## Coatomer subunit beta (COPB1), Bos taurus

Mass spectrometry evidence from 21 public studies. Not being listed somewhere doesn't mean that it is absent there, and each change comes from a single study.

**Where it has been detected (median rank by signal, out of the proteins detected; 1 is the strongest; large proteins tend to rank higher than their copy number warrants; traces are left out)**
* anterior pituitary; #220 of 3800 (1 study)
* rumen epithelium; #250 of 3000 (1 study)
* kidney; #340 of 5200 (1 study)
* milk somatic cells; #190 of 1500 (1 study)
* embryo; #240 of 1700 (1 study)
* arcuate nucleus; #400 of 4300 (1 study)
* submandibular gland; #360 of 3100 (1 study)
* testis; #430 of 4400 (1 study)
* 4-6 cell embryo; #280 of 1600 (1 study)
* corpus luteum; #290 of 1700 (1 study)
* oocytes; #220 of 840 (1 study)
* endometrial epithelial cells; #330 of 1700 (1 study)
* granulosa cells; #530 of 4100 (1 study)
* 8-12 cell embryo; #330 of 1600 (1 study)
* myoblasts; #580 of 4800 (1 study)
* peripheral blood lymphocytes; #460 of 1900 (1 study)
* MDBK cells; #600 of 3100 (1 study)
* blastocyst; #500 of 2200 (2 studies, 440 to 560)
* MDBK cells (Bos taurus with Caprine alphaherpesvirus 1); #630 of 3100 (1 study)
* cumulus cells; #530 of 2100 (1 study)
* soft palate epithelial cells (Bos taurus with Foot-and-mouth disease virus); #770 of 2400 (1 study)

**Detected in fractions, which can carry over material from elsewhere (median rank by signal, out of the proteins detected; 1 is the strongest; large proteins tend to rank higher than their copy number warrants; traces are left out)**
* uterine fluid, extracellular vesicles; #320 of 1600 (2 studies, 240 to 390)

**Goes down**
* corpus luteum of German Fleckvieh dairy cows; estrous cycle day 8-12 vs day 5-7: 1.9× (n=8)